# Probable medium-chain acyl-CoA ligase (PA14_13110), Pseudomonas aeruginosa

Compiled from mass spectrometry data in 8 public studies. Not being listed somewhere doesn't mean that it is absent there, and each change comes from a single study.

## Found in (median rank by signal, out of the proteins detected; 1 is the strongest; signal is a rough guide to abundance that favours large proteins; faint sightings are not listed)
cultured cells | no. 990 of 2600 (7 studies, 560 to 1500)
pellicle biofilm | no. 940 of 1800 (1 study)

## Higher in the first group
Pseudomonas aeruginosa UCBPP-PA14 cells in MOPS minimal medium | transition to carbon starvation (immediately after switch) vs 48 h nitrogen starvation | 1.5-fold (n=4)
Pseudomonas aeruginosa UCBPP-PA14 cells in MOPS minimal medium | 24 h carbon starvation (after nitrogen starvation) vs 48 h nitrogen starvation | 1.5-fold (n=4)

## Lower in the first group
Pseudomonas aeruginosa UCBPP-PA14 cells in MOPS minimal medium | nutrient-replete growth vs 48 h nitrogen starvation | 1.7-fold (n=4)
Pseudomonas aeruginosa PA14 liquid cultures | 3 h vs 1 h of growth | 1.6-fold (n=4)